Title: PF3D7_0202200 (EMP1-trafficking protein) in Plasmodium falciparum

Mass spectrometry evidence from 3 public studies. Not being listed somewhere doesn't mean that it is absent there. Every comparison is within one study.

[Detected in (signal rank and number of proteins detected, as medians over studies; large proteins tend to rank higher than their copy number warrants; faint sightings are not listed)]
* asexual blood stage (Plasmodium falciparum with Homo sapiens)	rank 1400 of 5900 (1 study)
* cultured cells (Plasmodium falciparum with Homo sapiens)	rank 1100 of 2500 (1 study)
* cultured cells	rank 1400 of 4100 (1 study)
* gametocytes	rank 1600 of 4300 (1 study)